Proteins of benign human exocrine pancreas from formalin-fixed tissue [1-289 of 6378]

Benign exocrine pancreatic tissue was taken from archived formalin-fixed, paraffin-embedded surgical blocks from patients. It served as the non-tumour reference in a proteomic study of solid pseudopapillary neoplasm, a rare pancreatic tumour. Proteins were extracted from tissue scraped off unstained sections, digested, and measured by label-free mass spectrometry. The exocrine pancreas consists mostly of acinar cells, which make and secrete digestive enzymes, along with ducts, vessels and stroma.

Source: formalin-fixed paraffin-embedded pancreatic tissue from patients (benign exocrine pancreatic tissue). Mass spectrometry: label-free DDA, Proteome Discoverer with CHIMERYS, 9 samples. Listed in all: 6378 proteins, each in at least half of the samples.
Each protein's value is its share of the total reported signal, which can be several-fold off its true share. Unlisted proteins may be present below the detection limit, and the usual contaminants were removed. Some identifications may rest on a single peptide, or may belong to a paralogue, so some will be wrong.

| gene | accession | protein | amount (%) |
| --- | --- | --- | --- |
| CPA1 | P15085 | Carboxypeptidase A1 | 2.2 |
| PNLIP | P16233 | Pancreatic triacylglycerol lipase | 2.1 |
| HBB | P68871 | Hemoglobin subunit beta | 2 |
| CPB1 | P15086 | Carboxypeptidase B | 1.9 |
| AMY2A | P04746 | Pancreatic alpha-amylase | 1.9 |
| HBA1 | P69905 | Hemoglobin subunit alpha | 1.5 |
| ALB | P02768 | Albumin | 1.4 |
| P4HB | P07237 | Protein disulfide-isomerase | 1.2 |
| CEL | P19835 | Bile salt-activated lipase | 1.1 |
| EEF1A1 | P68104 | Elongation factor 1-alpha 1 | 1 |
| KRT8 | P05787 | Keratin, type II cytoskeletal 8 | 0.96 |
| HSPA5 | P11021 | Endoplasmic reticulum chaperone BiP | 0.95 |
| PRSS1 | P07477 | Serine protease 1 | 0.83 |
| PDIA2 | Q13087 | Protein disulfide-isomerase A2 | 0.79 |
| HSP90B1 | P14625 | Endoplasmin | 0.77 |
| H4C1 | P62805 | Histone H4 | 0.73 |
| H2BC4 | P62807 | Histone H2B type 1-C/E/F/G/I | 0.73 |
| H2AC4 | P04908 | Histone H2A type 1-B/E | 0.73 |
| CTRB2 | Q6GPI1 | Chymotrypsinogen B2 | 0.71 |
| EEF2 | P13639 | Elongation factor 2 | 0.71 |
| GATM | P50440 | Glycine amidinotransferase, mitochondrial | 0.67 |
| H3C1 | P68431 | Histone H3.1 | 0.66 |
| ACTB | P60709 | Actin, cytoplasmic 1 | 0.61 |
| KRT18 | P05783 | Keratin, type I cytoskeletal 18 | 0.6 |
| CELA2A | P08217 | Chymotrypsin-like elastase family member 2A | 0.56 |
| ANXA4 | P09525 | Annexin A4 | 0.56 |
| PDIA4 | P13667 | Protein disulfide-isomerase A4 | 0.54 |
| RRBP1 | Q9P2E9 | Ribosome-binding protein 1 | 0.54 |
| VIM | P08670 | Vimentin | 0.54 |
| CELA3A | P09093 | Chymotrypsin-like elastase family member 3A | 0.5 |
| PDIA3 | P30101 | Protein disulfide-isomerase A3 | 0.45 |
| PRDX4 | Q13162 | Peroxiredoxin-4 | 0.4 |
| TUBB | P07437 | Tubulin beta chain | 0.39 |
| ATP5F1B | P06576 | ATP synthase F(1) complex subunit beta, mitochondrial | 0.37 |
| ALDH1A1 | P00352 | Aldehyde dehydrogenase 1A1 | 0.37 |
| PDIA6 | Q15084 | Protein disulfide-isomerase A6 | 0.36 |
| TUBA1A | Q71U36 | Tubulin alpha-1A chain | 0.34 |
| ATP5F1A | P25705 | ATP synthase F(1) complex subunit alpha, mitochondrial | 0.32 |
| SND1 | Q7KZF4 | Staphylococcal nuclease domain-containing protein 1 | 0.32 |
| CTRC | Q99895 | Chymotrypsin-C | 0.31 |
| PRSS2 | P07478 | Trypsin-2 | 0.31 |
| CPA2 | P48052 | Carboxypeptidase A2 | 0.3 |
| HSPA8 | P11142 | Heat shock cognate 71 kDa protein | 0.29 |
| CLTC | Q00610 | Clathrin heavy chain 1 | 0.28 |
| RPS4X | P62701 | Small ribosomal subunit protein eS4, X isoform | 0.28 |
| RPS9 | P46781 | Small ribosomal subunit protein uS4 | 0.28 |
| EPHX1 | P07099 | Epoxide hydrolase 1 | 0.28 |
| PPIA | P62937 | Peptidyl-prolyl cis-trans isomerase A | 0.27 |
| RPS3 | P23396 | Small ribosomal subunit protein uS3 | 0.27 |
| ABAT | P80404 | 4-aminobutyrate aminotransferase, mitochondrial | 0.27 |
| MDH2 | P40926 | Malate dehydrogenase, mitochondrial | 0.26 |
| HYOU1 | Q9Y4L1 | Hypoxia up-regulated protein 1 | 0.26 |
| RPN1 | P04843 | Dolichyl-diphosphooligosaccharide--protein glycosyltransferase subunit 1 | 0.26 |
| MYH9 | P35579 | Myosin-9 | 0.26 |
| RPSA | P08865 | Small ribosomal subunit protein uS2 | 0.26 |
| PGK1 | P00558 | Phosphoglycerate kinase 1 | 0.26 |
| PEBP1 | P30086 | Phosphatidylethanolamine-binding protein 1 | 0.26 |
| TKT | P29401 | Transketolase | 0.26 |
| GAPDH | P04406 | Glyceraldehyde-3-phosphate dehydrogenase | 0.26 |
| PPIB | P23284 | Peptidyl-prolyl cis-trans isomerase B | 0.25 |
| LMNA | P02545 | Prelamin-A/C | 0.25 |
| ANXA5 | P08758 | Annexin A5 | 0.25 |
| GSTA2 | P09210 | Glutathione S-transferase A2 | 0.24 |
| DYNC1H1 | Q14204 | Cytoplasmic dynein 1 heavy chain 1 | 0.24 |
| COL6A3 | P12111 | Collagen alpha-3(VI) chain | 0.24 |
| PKM | P14618 | Pyruvate kinase PKM | 0.23 |
| IDH2 | P48735 | Isocitrate dehydrogenase [NADP], mitochondrial | 0.23 |
| CLPS | P04118 | Colipase | 0.23 |
| REG1A | P05451 | Lithostathine-1-alpha | 0.23 |
| GP2 | P55259 | Pancreatic secretory granule membrane major glycoprotein GP2 | 0.23 |
| HDLBP | Q00341 | Vigilin | 0.23 |
| ACTN4 | O43707 | Alpha-actinin-4 | 0.23 |
| VCP | P55072 | Transitional endoplasmic reticulum ATPase | 0.23 |
| HSPD1 | P10809 | 60 kDa heat shock protein, mitochondrial | 0.23 |
| ALDH1L2 | Q3SY69 | Mitochondrial 10-formyltetrahydrofolate dehydrogenase | 0.22 |
| TPI1 | P60174 | Triosephosphate isomerase | 0.22 |
| SLC25A5 | P05141 | ADP/ATP translocase 2 | 0.22 |
| SPTAN1 | Q13813 | Spectrin alpha chain, non-erythrocytic 1 | 0.22 |
| RPLP0 | P05388 | Large ribosomal subunit protein uL10 | 0.21 |
| RPS3A | P61247 | Small ribosomal subunit protein eS1 | 0.21 |
| SEC61A1 | P61619 | Protein transport protein Sec61 subunit alpha isoform 1 | 0.2 |
| ANXA2 | P07355 | Annexin A2 | 0.2 |
| ACAT1 | P24752 | Acetyl-CoA acetyltransferase, mitochondrial | 0.2 |
| PRSS3 | P35030 | Trypsin-3 | 0.2 |
| ANXA6 | P08133 | Annexin A6 | 0.2 |
| CELA3B | P08861 | Chymotrypsin-like elastase family member 3B | 0.19 |
| RPL6 | Q02878 | Large ribosomal subunit protein eL6 | 0.19 |
| RPS2 | P15880 | Small ribosomal subunit protein uS5 | 0.19 |
| CALR | P27797 | Calreticulin | 0.19 |
| RPS18 | P62269 | Small ribosomal subunit protein uS13 | 0.19 |
| RPN2 | P04844 | Dolichyl-diphosphooligosaccharide--protein glycosyltransferase subunit 2 | 0.19 |
| PHGDH | O43175 | D-3-phosphoglycerate dehydrogenase | 0.19 |
| RPL7 | P18124 | Large ribosomal subunit protein uL30 | 0.19 |
| RPL3 | P39023 | Large ribosomal subunit protein uL3 | 0.19 |
| RPS20 | P60866 | Small ribosomal subunit protein uS10 | 0.18 |
| ACO2 | Q99798 | Aconitate hydratase, mitochondrial | 0.18 |
| EEF1G | P26641 | Elongation factor 1-gamma | 0.18 |
| RPL4 | P36578 | Large ribosomal subunit protein uL4 | 0.18 |
| RPL7A | P62424 | Large ribosomal subunit protein eL8 | 0.18 |
| YWHAE | P62258 | 14-3-3 protein epsilon | 0.18 |
| CANX | P27824 | Calnexin | 0.18 |
| RPL5 | P46777 | Large ribosomal subunit protein uL18 | 0.17 |
| LDHB | P07195 | L-lactate dehydrogenase B chain | 0.17 |
| HNRNPK | P61978 | Heterogeneous nuclear ribonucleoprotein K | 0.17 |
| RPL23A | P62750 | Large ribosomal subunit protein uL23 | 0.17 |
| RPL13 | P26373 | Large ribosomal subunit protein eL13 | 0.16 |
| RPL8 | P62917 | Large ribosomal subunit protein uL2 | 0.16 |
| HSP90AB1 | P08238 | Heat shock protein HSP 90-beta | 0.16 |
| GANAB | Q14697 | Neutral alpha-glucosidase AB | 0.16 |
| HNRNPA2B1 | P22626 | Heterogeneous nuclear ribonucleoproteins A2/B1 | 0.16 |
| RPL10A | P62906 | Large ribosomal subunit protein uL1 | 0.16 |
| PNLIPRP2 | P54317 | Pancreatic lipase-related protein 2 | 0.16 |
| IQGAP1 | P46940 | Ras GTPase-activating-like protein IQGAP1 | 0.16 |
| H3-7 | Q5TEC6 | Histone H3-7 | 0.16 |
| RACK1 | P63244 | Small ribosomal subunit protein RACK1 | 0.16 |
| PLEC | Q15149 | Plectin | 0.16 |
| GSTP1 | P09211 | Glutathione S-transferase P | 0.16 |
| LRRC59 | Q96AG4 | Leucine-rich repeat-containing protein 59 | 0.15 |
| ENO1 | P06733 | Alpha-enolase | 0.15 |
| RPL27A | P46776 | Large ribosomal subunit protein uL15 | 0.15 |
| FLNA | P21333 | Filamin-A | 0.15 |
| COPA | P53621 | Coatomer subunit alpha | 0.15 |
| PRDX6 | P30041 | Peroxiredoxin-6 | 0.15 |
| RPS13 | P62277 | Small ribosomal subunit protein uS15 | 0.15 |
| SYCN | Q0VAF6 | Syncollin | 0.15 |
| TUFM | P49411 | Elongation factor Tu, mitochondrial | 0.14 |
| EIF4A1 | P60842 | Eukaryotic initiation factor 4A-I | 0.14 |
| SERPINB1 | P30740 | Leukocyte elastase inhibitor | 0.14 |
| RPS19 | P39019 | Small ribosomal subunit protein eS19 | 0.14 |
| RPL31 | P62899 | Large ribosomal subunit protein eL31 | 0.14 |
| HSPB1 | P04792 | Heat shock protein beta-1 | 0.14 |
| GDI2 | P50395 | Rab GDP dissociation inhibitor beta | 0.14 |
| RPS11 | P62280 | Small ribosomal subunit protein uS17 | 0.14 |
| DDX52 | Q9Y2R4 | Probable ATP-dependent RNA helicase DDX52 | 0.13 |
| RPL18 | Q07020 | Large ribosomal subunit protein eL18 | 0.13 |
| RPL15 | P61313 | Large ribosomal subunit protein eL15 | 0.13 |
| EIF5A | P63241 | Eukaryotic translation initiation factor 5A-1 | 0.13 |
| TF | P02787 | Serotransferrin | 0.13 |
| RPS8 | P62241 | Small ribosomal subunit protein eS8 | 0.13 |
| GRHPR | Q9UBQ7 | Glyoxylate reductase/hydroxypyruvate reductase | 0.13 |
| RPL10 | P27635 | Large ribosomal subunit protein uL16 | 0.13 |
| HADHA | P40939 | Trifunctional enzyme subunit alpha, mitochondrial | 0.13 |
| SPTBN1 | Q01082 | Spectrin beta chain, non-erythrocytic 1 | 0.13 |
| RPL12 | P30050 | Large ribosomal subunit protein uL11 | 0.12 |
| H1-4 | P10412 | Histone H1.4 | 0.12 |
| FLNB | O75369 | Filamin-B | 0.12 |
| FKBP11 | Q9NYL4 | Peptidyl-prolyl cis-trans isomerase FKBP11 | 0.12 |
| ERP27 | Q96DN0 | Endoplasmic reticulum resident protein 27 | 0.12 |
| RPS6 | P62753 | Small ribosomal subunit protein eS6 | 0.12 |
| IDH1 | O75874 | Isocitrate dehydrogenase [NADP] cytoplasmic | 0.12 |
| RPS7 | P62081 | Small ribosomal subunit protein eS7 | 0.12 |
| NME2 | P22392 | Nucleoside diphosphate kinase B | 0.12 |
| GFPT1 | Q06210 | Glutamine--fructose-6-phosphate aminotransferase [isomerizing] 1 | 0.12 |
| LMAN1 | P49257 | Protein ERGIC-53 | 0.12 |
| RPS16 | P62249 | Small ribosomal subunit protein uS9 | 0.12 |
| P0DOX5 | P0DOX5 | Immunoglobulin gamma-1 heavy chain | 0.11 |
| RPS27A | P62979 | Ubiquitin-ribosomal protein eS31 fusion protein | 0.11 |
| GLUD1 | P00367 | Glutamate dehydrogenase 1, mitochondrial | 0.11 |
| HSPG2 | P98160 | Basement membrane-specific heparan sulfate proteoglycan core protein | 0.11 |
| AHNAK | Q09666 | Neuroblast differentiation-associated protein AHNAK | 0.11 |
| GPI | P06744 | Glucose-6-phosphate isomerase | 0.11 |
| HNRNPA1 | P09651 | Heterogeneous nuclear ribonucleoprotein A1 | 0.11 |
| PRDX2 | P32119 | Peroxiredoxin-2 | 0.11 |
| EEF1D | P29692 | Elongation factor 1-delta | 0.11 |
| KRT19 | P08727 | Keratin, type I cytoskeletal 19 | 0.11 |
| SARDH | Q9UL12 | Sarcosine dehydrogenase, mitochondrial | 0.11 |
| RPL32 | P62910 | Large ribosomal subunit protein eL32 | 0.11 |
| RPL26 | P61254 | Large ribosomal subunit protein uL24 | 0.11 |
| VARS1 | P26640 | Valine--tRNA ligase | 0.11 |
| RPL17 | P18621 | Large ribosomal subunit protein uL22 | 0.1 |
| LDHA | P00338 | L-lactate dehydrogenase A chain | 0.1 |
| PFN1 | P07737 | Profilin-1 | 0.1 |
| ALDOA | P04075 | Fructose-bisphosphate aldolase A | 0.1 |
| RPL14 | P50914 | Large ribosomal subunit protein eL14 | 0.1 |
| TGFBI | Q15582 | Transforming growth factor-beta-induced protein ig-h3 | 0.1 |
| ALDH6A1 | Q02252 | Methylmalonate-semialdehyde/malonate-semialdehyde dehydrogenase [acylating], mitochondrial | 0.1 |
| PRDX1 | Q06830 | Peroxiredoxin-1 | 0.1 |
| RPL9 | P32969 | Large ribosomal subunit protein uL6 | 0.1 |
| RPS5 | P46782 | Small ribosomal subunit protein uS7 | 0.1 |
| RPL13A | P40429 | Large ribosomal subunit protein uL13 | 0.1 |
| PARK7 | Q99497 | Parkinson disease protein 7 | 0.1 |
| DEFA1 | P59665 | Neutrophil defensin 1 | 0.1 |
| H1-0 | P07305 | Histone H1.0 | 0.099 |
| HADHB | P55084 | Trifunctional enzyme subunit beta, mitochondrial | 0.098 |
| PHB1 | P35232 | Prohibitin 1 | 0.097 |
| HSP90AA1 | P07900 | Heat shock protein HSP 90-alpha | 0.097 |
| AMY2B | P19961 | Alpha-amylase 2B | 0.097 |
| ACADVL | P49748 | Very long-chain specific acyl-CoA dehydrogenase, mitochondrial | 0.095 |
| GOT2 | P00505 | Aspartate aminotransferase, mitochondrial | 0.095 |
| EPRS1 | P07814 | Bifunctional glutamate/proline--tRNA ligase | 0.094 |
| PCBP1 | Q15365 | Poly(rC)-binding protein 1 | 0.093 |
| HNRNPM | P52272 | Heterogeneous nuclear ribonucleoprotein M | 0.092 |
| TBL2 | Q9Y4P3 | Transducin beta-like protein 2 | 0.092 |
| AARS1 | P49588 | Alanine--tRNA ligase, cytoplasmic | 0.092 |
| PGM1 | P36871 | Phosphoglucomutase-1 | 0.091 |
| GSTM3 | P21266 | Glutathione S-transferase Mu 3 | 0.091 |
| RPL35A | P18077 | Large ribosomal subunit protein eL33 | 0.091 |
| MSN | P26038 | Moesin | 0.09 |
| PSAT1 | Q9Y617 | Phosphoserine aminotransferase | 0.09 |
| PRKDC | P78527 | DNA-dependent protein kinase catalytic subunit | 0.089 |
| PCK2 | Q16822 | Phosphoenolpyruvate carboxykinase [GTP], mitochondrial | 0.089 |
| CTSD | P07339 | Cathepsin D | 0.087 |
| COPB2 | P35606 | Coatomer subunit beta' | 0.086 |
| CTNNB1 | P35222 | Catenin beta-1 | 0.086 |
| GAA | P10253 | Lysosomal alpha-glucosidase | 0.086 |
| FBN1 | P35555 | Fibrillin-1 | 0.086 |
| EML4 | Q9HC35 | Echinoderm microtubule-associated protein-like 4 | 0.085 |
| RPL27 | P61353 | Large ribosomal subunit protein eL27 | 0.085 |
| RPL23 | P62829 | Large ribosomal subunit protein uL14 | 0.085 |
| USO1 | O60763 | General vesicular transport factor p115 | 0.085 |
| ARCN1 | P48444 | Coatomer subunit delta | 0.085 |
| MT-CO2 | P00403 | Cytochrome c oxidase subunit 2 | 0.084 |
| RPS12 | P25398 | Small ribosomal subunit protein eS12 | 0.083 |
| UGGT1 | Q9NYU2 | UDP-glucose:glycoprotein glucosyltransferase 1 | 0.083 |
| RPS21 | P63220 | Small ribosomal subunit protein eS21 | 0.082 |
| C3 | P01024 | Complement C3 | 0.081 |
| ACO1 | P21399 | Cytoplasmic aconitate hydratase | 0.081 |
| LRPPRC | P42704 | Leucine-rich PPR motif-containing protein, mitochondrial | 0.08 |
| VCL | P18206 | Vinculin | 0.08 |
| HSPA9 | P38646 | Stress-70 protein, mitochondrial | 0.08 |
| COPG1 | Q9Y678 | Coatomer subunit gamma-1 | 0.08 |
| STT3A | P46977 | Dolichyl-diphosphooligosaccharide--protein glycosyltransferase subunit STT3A | 0.079 |
| ESYT1 | Q9BSJ8 | Extended synaptotagmin-1 | 0.078 |
| HBD | P02042 | Hemoglobin subunit delta | 0.078 |
| HNRNPA3 | P51991 | Heterogeneous nuclear ribonucleoprotein A3 | 0.078 |
| EIF3A | Q14152 | Eukaryotic translation initiation factor 3 subunit A | 0.078 |
| UBA1 | P22314 | Ubiquitin-like modifier-activating enzyme 1 | 0.078 |
| ARF1 | P84077 | ADP-ribosylation factor 1 | 0.077 |
| ETFB | P38117 | Electron transfer flavoprotein subunit beta | 0.077 |
| CRYZ | Q08257 | Quinone oxidoreductase | 0.077 |
| COL6A1 | P12109 | Collagen alpha-1(VI) chain | 0.077 |
| RPS14 | P62263 | Small ribosomal subunit protein uS11 | 0.076 |
| RPS15A | P62244 | Small ribosomal subunit protein uS8 | 0.076 |
| HSPA1B | P0DMV9 | Heat shock 70 kDa protein 1B | 0.075 |
| SPINK1 | P00995 | Serine protease inhibitor Kazal-type 1 | 0.075 |
| CCT8 | P50990 | T-complex protein 1 subunit theta | 0.074 |
| ATP1A1 | P05023 | Sodium/potassium-transporting ATPase subunit alpha-1 | 0.074 |
| SLC25A3 | Q00325 | Solute carrier family 25 member 3 | 0.073 |
| SERPINA1 | P01009 | Alpha-1-antitrypsin | 0.073 |
| ACTN1 | P12814 | Alpha-actinin-1 | 0.072 |
| RP2 | O75695 | Protein XRP2 | 0.072 |
| COPB1 | P53618 | Coatomer subunit beta | 0.072 |
| HNRNPC | P07910 | Heterogeneous nuclear ribonucleoproteins C1/C2 | 0.072 |
| APOA1 | P02647 | Apolipoprotein A-I | 0.071 |
| SRPRB | Q9Y5M8 | Signal recognition particle receptor subunit beta | 0.071 |
| CKAP4 | Q07065 | Cytoskeleton-associated protein 4 | 0.071 |
| IQGAP2 | Q13576 | Ras GTPase-activating-like protein IQGAP2 | 0.071 |
| TLN1 | Q9Y490 | Talin-1 | 0.071 |
| MTHFD1 | P11586 | C-1-tetrahydrofolate synthase, cytoplasmic | 0.07 |
| SSR4 | P51571 | Translocon-associated protein subunit delta | 0.07 |
| COL6A2 | P12110 | Collagen alpha-2(VI) chain | 0.07 |
| PGAM1 | P18669 | Phosphoglycerate mutase 1 | 0.07 |
| GCN1 | Q92616 | Stalled ribosome sensor GCN1 | 0.07 |
| CNDP2 | Q96KP4 | Cytosolic non-specific dipeptidase | 0.07 |
| TUBB4B | P68371 | Tubulin beta-4B chain | 0.069 |
| SRP72 | O76094 | Signal recognition particle subunit SRP72 | 0.069 |
| PABPC4 | Q13310 | Polyadenylate-binding protein 4 | 0.069 |
| DHX9 | Q08211 | ATP-dependent RNA helicase A | 0.068 |
| NIBAN1 | Q9BZQ8 | Protein Niban 1 | 0.068 |
| CCT4 | P50991 | T-complex protein 1 subunit delta | 0.067 |
| DARS1 | P14868 | Aspartate--tRNA ligase, cytoplasmic | 0.067 |
| PRDX5 | P30044 | Peroxiredoxin-5, mitochondrial | 0.067 |
| NUCB2 | P80303 | Nucleobindin-2 | 0.067 |
| HSPE1 | P61604 | 10 kDa heat shock protein, mitochondrial | 0.066 |
| DPEP1 | P16444 | Dipeptidase 1 | 0.066 |
| SFPQ | P23246 | Splicing factor, proline- and glutamine-rich | 0.065 |
| SEC31A | O94979 | Protein transport protein Sec31A | 0.065 |
| SARS1 | P49591 | Serine--tRNA ligase, cytoplasmic | 0.065 |
| DDX39B | Q13838 | Spliceosome RNA helicase DDX39B | 0.065 |
| RPLP2 | P05387 | Large ribosomal subunit protein P2 | 0.065 |
| NCL | P19338 | Nucleolin | 0.065 |
| HMGB1 | P09429 | High mobility group protein B1 | 0.064 |
| DDOST | P39656 | Dolichyl-diphosphooligosaccharide--protein glycosyltransferase 48 kDa subunit | 0.064 |
| TCP1 | P17987 | T-complex protein 1 subunit alpha | 0.064 |
| FN1 | P02751 | Fibronectin | 0.063 |
| CALM1 | P0DP23 | Calmodulin-1 | 0.063 |
| CAND1 | Q86VP6 | Cullin-associated NEDD8-dissociated protein 1 | 0.063 |
| RPL21 | P46778 | Large ribosomal subunit protein eL21 | 0.063 |
| GARS1 | P41250 | Glycine--tRNA ligase | 0.063 |
| HNRNPU | Q00839 | Heterogeneous nuclear ribonucleoprotein U | 0.063 |
| XRCC6 | P12956 | X-ray repair cross-complementing protein 6 | 0.062 |
| PA2G4 | Q9UQ80 | Proliferation-associated protein 2G4 | 0.062 |
| YARS1 | P54577 | Tyrosine--tRNA ligase, cytoplasmic | 0.06 |
| ILF3 | Q12906 | Interleukin enhancer-binding factor 3 | 0.06 |
| EIF2S1 | P05198 | Eukaryotic translation initiation factor 2 subunit 1 | 0.06 |
| RPL18A | Q02543 | Large ribosomal subunit protein eL20 | 0.06 |
| EIF2S3 | P41091 | Eukaryotic translation initiation factor 2 subunit 3 | 0.059 |
| UQCRC2 | P22695 | Cytochrome b-c1 complex subunit 2, mitochondrial | 0.059 |
| SEC22B | O75396 | Vesicle-trafficking protein SEC22b | 0.059 |

Secreted digestive enzymes of acinar cells dominate the top of the list, including carboxypeptidases A1 and B, pancreatic lipase, amylase, bile salt-activated lipase, trypsin, chymotrypsinogen and elastases. High levels of ER chaperones and protein disulfide-isomerases (BiP, endoplasmin, PDIA2, PDIA3, PDIA4 and PDIA6) fit the heavy secretory load of these cells. Hemoglobin and albumin rank high because the tissue contains blood and plasma.